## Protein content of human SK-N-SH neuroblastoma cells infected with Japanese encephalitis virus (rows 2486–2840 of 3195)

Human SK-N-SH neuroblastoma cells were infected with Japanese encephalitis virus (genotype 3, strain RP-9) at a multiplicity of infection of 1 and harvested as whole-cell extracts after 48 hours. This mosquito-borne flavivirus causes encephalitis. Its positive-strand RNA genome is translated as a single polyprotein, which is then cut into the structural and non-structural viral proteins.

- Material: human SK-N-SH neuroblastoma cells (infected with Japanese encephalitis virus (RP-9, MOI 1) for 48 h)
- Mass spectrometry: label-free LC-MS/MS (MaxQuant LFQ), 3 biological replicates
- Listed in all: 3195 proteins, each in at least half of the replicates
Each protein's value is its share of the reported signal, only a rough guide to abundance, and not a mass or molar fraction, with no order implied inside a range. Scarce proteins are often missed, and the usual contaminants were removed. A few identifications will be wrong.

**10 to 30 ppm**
- AAMP (Angio-associated migratory cell protein)
- ABCB1 (ATP-dependent translocase ABCB1)
- ABI1 (Abl interactor 1)
- ABI2 (Abl interactor 2)
- ACO1 (Cytoplasmic aconitate hydratase)
- ACP2 (Lysosomal acid phosphatase)
- AFG2A (ATPase family gene 2 protein homolog A)
- AK4 (Adenylate kinase 4, mitochondrial)
- ANKRD17/ANKHD1 (Ankyrin repeat domain-containing protein 17)
- ANO6 (Anoctamin-6)
- APOL2 (Apolipoprotein L2)
- ARF6 (ADP-ribosylation factor 6)
- ARL2 (ADP-ribosylation factor-like protein 2)
- ARMC1 (Armadillo repeat-containing protein 1)
- ARMC6 (Armadillo repeat-containing protein 6)
- ARMT1 (Damage-control phosphatase ARMT1)
- ATP1B3 (Sodium/potassium-transporting ATPase subunit beta-3)
- ATP6V1C1 (V-type proton ATPase subunit C 1)
- ATP6V1F (V-type proton ATPase subunit F)
- B3GAT3 (Galactosylgalactosylxylosylprotein 3-beta-glucuronosyltransferase 3)
- BAG5 (BAG family molecular chaperone regulator 5)
- BCAP29 (B-cell receptor-associated protein 29)
- BCAT1 (Branched-chain-amino-acid aminotransferase, cytosolic)
- BCS1L (Mitochondrial chaperone BCS1)
- BET1 (BET1 homolog)
- BST2 (Bone marrow stromal antigen 2)
- C11orf54 (Ester hydrolase C11orf54)
- C12orf57 (Protein C10)
- CDC73 (Parafibromin)
- CDKN2AIP (CDKN2A-interacting protein)
- CDS2 (Phosphatidate cytidylyltransferase 2)
- CENPB (Major centromere autoantigen B)
- CETN2 (Centrin-2)
- CHCHD6 (MICOS complex subunit MIC25)
- CHMP4A (Charged multivesicular body protein 4a)
- CLPTM1L (Lipid scramblase CLPTM1L)
- CNPY4 (Protein canopy homolog 4)
- CORO1A (Coronin-1A)
- COX20 (Cytochrome c oxidase assembly protein COX20, mitochondrial)
- CPSF4 (Cleavage and polyadenylation specificity factor subunit 4)
- CTNNA2 (Catenin alpha-2)
- CTSL (Procathepsin L)
- CUL1 (Cullin-1)
- CUL4B (Cullin-4B)
- CYGB (Cytoglobin)
- DCAF7 (DDB1- and CUL4-associated factor 7)
- DCP1A (mRNA-decapping enzyme 1A)
- DCUN1D1 (DCN1-like protein 1)
- DDX41 (Probable ATP-dependent RNA helicase DDX41)
- DDX54 (ATP-dependent RNA helicase DDX54)
- DHCR7 (7-dehydrocholesterol reductase)
- DHX36 (ATP-dependent DNA/RNA helicase DHX36)
- DHX38 (Pre-mRNA-splicing factor ATP-dependent RNA helicase PRP16)
- DIDO1 (Death-inducer obliterator 1)
- DNAJC19 (Mitochondrial import inner membrane translocase subunit TIM14)
- DNASE2 (Deoxyribonuclease-2-alpha)
- DNPEP (Aspartyl aminopeptidase)
- DUSP12 (Dual specificity protein phosphatase 12)
- ECHDC1 (Ethylmalonyl-CoA decarboxylase)
- EFL1 (Elongation factor-like GTPase 1)
- EGLN1 (Egl nine homolog 1)
- EIF4EBP2 (Eukaryotic translation initiation factor 4E-binding protein 2)
- ELMO2 (Engulfment and cell motility protein 2)
- ELOA (Elongin-A)
- EMC10 (ER membrane protein complex subunit 10)
- EMC7 (Endoplasmic reticulum membrane protein complex subunit 7)
- EMC8 (ER membrane protein complex subunit 8)
- EPS15 (Epidermal growth factor receptor substrate 15)
- ERAL1 (GTPase Era, mitochondrial)
- ERC1 (ELKS/Rab6-interacting/CAST family member 1)
- ETHE1 (Persulfide dioxygenase ETHE1, mitochondrial)
- EXOC2 (Exocyst complex component 2)
- FARP1 (FERM, ARHGEF and pleckstrin domain-containing protein 1)
- FASTKD2 (FAST kinase domain-containing protein 2, mitochondrial)
- FGF2 (Fibroblast growth factor 2)
- FKBP5 (Peptidyl-prolyl cis-trans isomerase FKBP5)
- FNDC3A (Fibronectin type-III domain-containing protein 3A)
- FOCAD (Focadhesin)
- FOXK1 (Forkhead box protein K1)
- FOXRED1 (FAD-dependent oxidoreductase domain-containing protein 1)
- FUCA2 (Plasma alpha-L-fucosidase)
- GAPVD1 (GTPase-activating protein and VPS9 domain-containing protein 1)
- GET4 (Golgi to ER traffic protein 4 homolog)
- GFM2 (Ribosome-releasing factor 2, mitochondrial)
- GFUS (GDP-L-fucose synthase)
- GLA (Alpha-galactosidase A)
- GLYR1 (Cytokine-like nuclear factor N-PAC)
- GM2A (Ganglioside GM2 activator)
- GMPPA (Mannose-1-phosphate guanylyltransferase regulatory subunit alpha)
- GNPNAT1 (Glucosamine 6-phosphate N-acetyltransferase)
- GOSR2 (Golgi SNAP receptor complex member 2)
- GPX4 (Phospholipid hydroperoxide glutathione peroxidase GPX4)
- GPX7 (Glutathione peroxidase 7)
- GRIPAP1 (GRIP1-associated protein 1)
- GSK3A (Glycogen synthase kinase-3 alpha)
- GSTZ1 (Maleylacetoacetate isomerase)
- GTF2E1 (General transcription factor IIE subunit 1)
- GTF3C3 (General transcription factor 3C polypeptide 3)
- GTF3C5 (General transcription factor 3C polypeptide 5)
- GYS1 (Glycogen [starch] synthase, muscle)
- HARS2 (Histidine--tRNA ligase, mitochondrial)
- HAX1 (HCLS1-associated protein X-1)
- HCCS (Holocytochrome c-type synthase)
- HMGCS1 (Hydroxymethylglutaryl-CoA synthase, cytoplasmic)
- HOOK3 (Protein Hook homolog 3)
- HRAS (GTPase HRas)
- HSDL1 (Inactive hydroxysteroid dehydrogenase-like protein 1)
- HTRA1 (Serine protease HTRA1)
- IMP3 (U3 small nucleolar ribonucleoprotein protein IMP3)
- INTS2 (Integrator complex subunit 2)
- INTS3 (Integrator complex subunit 3)
- IQGAP3 (Ras GTPase-activating-like protein IQGAP3)
- ISCU (Iron-sulfur cluster assembly enzyme ISCU)
- JMJD6 (Bifunctional arginine demethylase and lysyl-hydroxylase JMJD6)
- KIF5C/KIF5A (Kinesin heavy chain isoform 5C)
- KRI1 (Protein KRI1 homolog)
- LARP4 (La-related protein 4)
- LARS2 (Leucine--tRNA ligase, mitochondrial)
- LCLAT1 (Lysocardiolipin acyltransferase 1)
- LEMD2 (LEM domain-containing protein 2)
- LIMCH1 (LIM and calponin homology domains-containing protein 1)
- LPCAT1 (Lysophosphatidylcholine acyltransferase 1)
- LRRC40 (Leucine-rich repeat-containing protein 40)
- LRWD1 (Leucine-rich repeat and WD repeat-containing protein 1)
- LUZP1 (Leucine zipper protein 1)
- MAIP1 (m-AAA protease-interacting protein 1, mitochondrial)
- MAN2B1 (Lysosomal alpha-mannosidase)
- MAP1S (Microtubule-associated protein 1S)
- MAVS (Mitochondrial antiviral-signaling protein)
- MBOAT7 (Membrane-bound acylglycerophosphatidylinositol O-acyltransferase MBOAT7)
- MCMBP (Mini-chromosome maintenance complex-binding protein)
- METTL13 (eEF1A lysine and N-terminal methyltransferase)
- MFF (Mitochondrial fission factor)
- MFN2 (Mitofusin-2)
- MGME1 (Mitochondrial genome maintenance exonuclease 1)
- MMAB (Corrinoid adenosyltransferase MMAB)
- MPDU1 (Mannose-P-dolichol utilization defect 1 protein)
- MRI1 (Methylthioribose-1-phosphate isomerase)
- MRPL32 (Large ribosomal subunit protein bL32m)
- MRPL52 (Large ribosomal subunit protein mL52)
- MRPL58 (Large ribosomal subunit protein mL62)
- MRPS14 (Small ribosomal subunit protein uS14m)
- MRRF (Ribosome-recycling factor, mitochondrial)
- MT-ATP6 (ATP synthase F(0) complex subunit a)
- NADK2 (NAD kinase 2, mitochondrial)
- NAGA (Alpha-N-acetylgalactosaminidase)
- NARS2 (Asparaginyl-tRNA synthetase)
- NCAPG (Condensin complex subunit 3)
- NCDN (Neurochondrin)
- NDUFA12 (NADH dehydrogenase [ubiquinone] 1 alpha subcomplex subunit 12)
- NDUFAF1 (Complex I intermediate-associated protein 30, mitochondrial)
- NDUFAF4 (NADH dehydrogenase [ubiquinone] 1 alpha subcomplex assembly factor 4)
- NDUFAF7 (Protein arginine methyltransferase NDUFAF7, mitochondrial)
- NDUFB3 (NADH dehydrogenase [ubiquinone] 1 beta subcomplex subunit 3)
- NDUFB5 (NADH dehydrogenase [ubiquinone] 1 beta subcomplex subunit 5, mitochondrial)
- NDUFB6 (NADH dehydrogenase [ubiquinone] 1 beta subcomplex subunit 6)
- NDUFC2 (NADH dehydrogenase [ubiquinone] 1 subunit C2)
- NDUFS5 (NADH dehydrogenase [ubiquinone] iron-sulfur protein 5)
- NELFB (Negative elongation factor B)
- NELFE (Negative elongation factor E)
- NFU1 (NFU1 iron-sulfur cluster scaffold homolog, mitochondrial)
- NGDN (Neuroguidin)
- NLE1 (Notchless protein homolog 1)
- NME3 (Nucleoside diphosphate kinase 3)
- NOL3 (Nucleolar protein 3)
- NSA2 (Ribosome biogenesis protein NSA2 homolog)
- NT5C2 (Cytosolic purine 5'-nucleotidase)
- NTMT1 (N-terminal Xaa-Pro-Lys N-methyltransferase 1)
- NUB1 (NEDD8 ultimate buster 1)
- NUP188 (Nucleoporin NUP188)
- OAS1 (2'-5'-oligoadenylate synthase 1)
- OSBPL3 (Oxysterol-binding protein-related protein 3)
- OXA1L (Mitochondrial inner membrane protein OXA1L)
- P2RX6 (P2X purinoceptor 6)
- PAIP1 (Polyadenylate-binding protein-interacting protein 1)
- PAK1IP1 (p21-activated protein kinase-interacting protein 1)
- PAPOLA (Poly(A) polymerase alpha)
- PCCA (Propionyl-CoA carboxylase alpha chain, mitochondrial)
- PCCB (Propionyl-CoA carboxylase beta chain, mitochondrial)
- PCM1 (Pericentriolar material 1 protein)
- PCSK1N (ProSAAS)
- PCYT1A (Choline-phosphate cytidylyltransferase A)
- PDCD10 (Programmed cell death protein 10)
- PDS5A (Sister chromatid cohesion protein PDS5 homolog A)
- PDS5B (Sister chromatid cohesion protein PDS5 homolog B)
- PDXDC1/PDXDC2P (Pyridoxal-dependent decarboxylase domain-containing protein 1)
- PELO (Protein pelota homolog)
- PEX19/DCAF8 (Peroxisomal biogenesis factor 19)
- PHF14 (PHD finger protein 14)
- PIGT (GPI-anchor transamidase component PIGT)
- PIP4K2B (Phosphatidylinositol 5-phosphate 4-kinase type-2 beta)
- PKD2 (Polycystin-2)
- PKN1 (Serine/threonine-protein kinase N1)
- PNKP (Bifunctional polynucleotide phosphatase/kinase)
- PNO1 (RNA-binding protein PNO1)
- POLE3 (DNA polymerase epsilon subunit 3)
- POLR2G (DNA-directed RNA polymerase II subunit RPB7)
- POLR2J2/POLR2J/POLR2J3 (DNA-directed RNA polymerase II subunit RPB11-b1)
- POLRMT (DNA-directed RNA polymerase, mitochondrial)
- POP1 (Ribonucleases P/MRP protein subunit POP1)
- PPAN (Suppressor of SWI4 1 homolog)
- PPP3R1 (Calcineurin subunit B type 1)
- PPP4R3A (Serine/threonine-protein phosphatase 4 regulatory subunit 3A)
- PREB (Guanine nucleotide-exchange factor SEC12)
- PRKAA1 (5'-AMP-activated protein kinase catalytic subunit alpha-1)
- PRPSAP1 (Phosphoribosyl pyrophosphate synthase-associated protein 1)
- PRXL2A (Peroxiredoxin-like 2A)
- RAB11FIP5 (Rab11 family-interacting protein 5)
- RAB23 (Ras-related protein Rab-23)
- RAB5A (Ras-related protein Rab-5A)
- RAB5B (Ras-related protein Rab-5B)
- RABL6 (Rab-like protein 6)
- RAC2 (Ras-related C3 botulinum toxin substrate 2)
- RASA1 (Ras GTPase-activating protein 1)
- RBBP9 (Serine hydrolase RBBP9)
- RBM42 (RNA-binding protein 42)
- RCOR1/RCOR3 (REST corepressor 1)
- RIDA (2-iminobutanoate/2-iminopropanoate deaminase)
- RNASEH2C (Ribonuclease H2 subunit C)
- RNF214 (RING finger protein 214)
- RP2 (Protein XRP2)
- RPAP3 (RNA polymerase II-associated protein 3)
- RPRD2 (Regulation of nuclear pre-mRNA domain-containing protein 2)
- RRP8 (Ribosomal RNA-processing protein 8)
- RTCA (RNA 3'-terminal phosphate cyclase)
- SDC1 (Syndecan-1)
- SDCBP (Syntenin-1)
- SEC24A (Protein transport protein Sec24A)
- SENP3 (Sentrin-specific protease 3)
- SEPTIN5 (Septin-5)
- SERPINB1 (Leukocyte elastase inhibitor)
- SERPINE1 (Plasminogen activator inhibitor 1)
- SGPL1 (Sphingosine-1-phosphate lyase 1)
- SH3GLB2 (Endophilin-B2)
- SLC30A7 (Zinc transporter 7)
- SLC35B2 (Adenosine 3'-phospho 5'-phosphosulfate transporter 1)
- SLIT2 (Slit homolog 2 protein)
- SNAP25 (Synaptosomal-associated protein 25)
- SNX5 (Sorting nexin-5)
- SNX9 (Sorting nexin-9)
- SPOUT1 (28S rRNA (uridine-N(3))-methyltransferase)
- SPTLC2 (Serine palmitoyltransferase 2)
- SRGAP2/SRGAP2C (SLIT-ROBO Rho GTPase-activating protein 2)
- SRPK1 (SRSF protein kinase 1)
- SSU72 (RNA polymerase II subunit A C-terminal domain phosphatase SSU72)
- STK39 (STE20/SPS1-related proline-alanine-rich protein kinase)
- STK4 (Serine/threonine-protein kinase 4)
- STT3B (Dolichyl-diphosphooligosaccharide--protein glycosyltransferase subunit STT3B)
- STX7 (Syntaxin-7)
- SUPT4H1 (Transcription elongation factor SPT4)
- SURF1 (Surfeit locus protein 1)
- SWAP70 (Switch-associated protein 70)
- TAGLN3 (Transgelin-3)
- TCAF1 (TRPM8 channel-associated factor 1)
- TCF4 (Transcription factor 4)
- TERF2IP (Telomeric repeat-binding factor 2-interacting protein 1)
- TEX10 (Testis-expressed protein 10)
- THOC2 (THO complex subunit 2)
- THOC5 (THO complex subunit 5)
- TIGAR (Fructose-2,6-bisphosphatase TIGAR)
- TIMM10B (Mitochondrial import inner membrane translocase subunit Tim10 B)
- TMCO1 (Calcium load-activated calcium channel)
- TMEM11 (Transmembrane protein 11, mitochondrial)
- TMEM70 (Transmembrane protein 70, mitochondrial)
- TMTC3 (Protein O-mannosyl-transferase TMTC3)
- TMUB1 (Transmembrane and ubiquitin-like domain-containing protein 1)
- TNPO2 (Transportin-2)
- TOM1L2 (TOM1-like protein 2)
- TP53I3 (Quinone oxidoreductase PIG3)
- TRAPPC3 (Trafficking protein particle complex subunit 3)
- UBAC2 (Ubiquitin-associated domain-containing protein 2)
- UBE2R2 (Ubiquitin-conjugating enzyme E2 R2)
- UBE3A (Ubiquitin-protein ligase E3A)
- UBL4A (Ubiquitin-like protein 4A)
- UCHL3 (Ubiquitin carboxyl-terminal hydrolase isozyme L3)
- UHRF1 (E3 ubiquitin-protein ligase UHRF1)
- UQCC2 (Ubiquinol-cytochrome c reductase complex assembly factor 2)
- USP15 (Ubiquitin carboxyl-terminal hydrolase 15)
- USP47 (Ubiquitin carboxyl-terminal hydrolase 47)
- UTP3 (Something about silencing protein 10)
- VAT1L (Synaptic vesicle membrane protein VAT-1 homolog-like)
- VEZF1 (Vascular endothelial zinc finger 1)
- VKORC1L1 (Vitamin K epoxide reductase complex subunit 1-like protein 1)
- VPS26B (Vacuolar protein sorting-associated protein 26B)
- VPS28 (Vacuolar protein sorting-associated protein 28 homolog)
- WAC (WW domain-containing adapter protein with coiled-coil)
- WDR55 (WD repeat-containing protein 55)
- WTAP (Pre-mRNA-splicing regulator WTAP)
- YARS2 (Tyrosine--tRNA ligase, mitochondrial)
- YIF1A (Protein YIF1A)
- YME1L1 (ATP-dependent zinc metalloprotease YME1L1)

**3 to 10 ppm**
- ADO (2-aminoethanethiol dioxygenase)
- AHCTF1 (Protein ELYS)
- ATP6AP1 (V-type proton ATPase subunit S1)
- AUP1 (Lipid droplet-regulating VLDL assembly factor AUP1)
- BABAM2 (BRISC and BRCA1-A complex member 2)
- BPI (Bactericidal permeability-increasing protein)
- C11orf68 (UPF0696 protein C11orf68)
- CCDC22 (Coiled-coil domain-containing protein 22)
- CDC16 (Cell division cycle protein 16 homolog)
- CDC42BPB (Serine/threonine-protein kinase MRCK beta)
- CHCHD5 (Coiled-coil-helix-coiled-coil-helix domain-containing protein 5)
- CHP1 (Calcineurin B homologous protein 1)
- CMAS (N-acylneuraminate cytidylyltransferase)
- COMMD9 (COMM domain-containing protein 9)
- CUL3 (Cullin-3)
- DCTN5 (Dynactin subunit 5)
- DDR2 (Discoidin domain-containing receptor 2)
- DHFR (Dihydrofolate reductase)
- DNAJC2 (DnaJ homolog subfamily C member 2)
- DNMT1 (DNA (cytosine-5)-methyltransferase 1)
- DPH2 (2-(3-amino-3-carboxypropyl)histidine synthase subunit 2)
- DTD1 (D-aminoacyl-tRNA deacylase 1)
- EXOC7 (Exocyst complex component 7)
- FAH (Fumarylacetoacetase)
- FSIP2 (Fibrous sheath-interacting protein 2)
- GON7 (EKC/KEOPS complex subunit GON7)
- GREM1/GREM2 (Gremlin-1)
- HGH1 (Protein HGH1 homolog)
- LGMN (Legumain)
- LPIN1 (Phosphatidate phosphatase LPIN1)
- MALSU1 (Mitochondrial assembly of ribosomal large subunit protein 1)
- MAP1A (Microtubule-associated protein 1A)
- MFAP4 (Microfibril-associated glycoprotein 4)
- MOCS3 (Adenylyltransferase and sulfurtransferase MOCS3)
- MTFR1L (Mitochondrial fission regulator 1-like)
- NBAS (NBAS subunit of NRZ tethering complex)
- NCAPD3 (Condensin-2 complex subunit D3)
- NFIC/NFIA (Nuclear factor 1 C-type)
- NMD3 (60S ribosomal export protein NMD3)
- OGA (Protein O-GlcNAcase)
- PCYT2 (Ethanolamine-phosphate cytidylyltransferase)
- PIK3C2A (Phosphatidylinositol 4-phosphate 3-kinase C2 domain-containing subunit alpha)
- POFUT2 (GDP-fucose protein O-fucosyltransferase 2)
- POLR2F (DNA-directed RNA polymerases I, II, and III subunit RPABC2)
- PPWD1 (Peptidylprolyl isomerase domain and WD repeat-containing protein 1)
- PTBP3 (Polypyrimidine tract-binding protein 3)
- PTPN12 (Tyrosine-protein phosphatase non-receptor type 12)
- RCC1L (RCC1-like G exchanging factor-like protein)
- RNF126 (E3 ubiquitin-protein ligase RNF126)
- SCG3 (Secretogranin-3)
- SCLY (Selenocysteine lyase)
- SPARC (SPARC)
- SPC24 (Kinetochore protein Spc24)
- SRR (Serine racemase)
- STAT2 (Signal transducer and activator of transcription 2)
- SUGP2 (SURP and G-patch domain-containing protein 2)
- TAOK1 (Serine/threonine-protein kinase TAO1)
- TBC1D15 (TBC1 domain family member 15)
- TIA1 (Cytotoxic granule associated RNA binding protein TIA1)
- TOR1B (Torsin-1B)
- VPS18 (Vacuolar protein sorting-associated protein 18 homolog)
- VWA8 (von Willebrand factor A domain-containing protein 8)
- ZC3H11A (Zinc finger CCCH domain-containing protein 11A)
- ZMYND8 (MYND-type zinc finger-containing chromatin reader ZMYND8)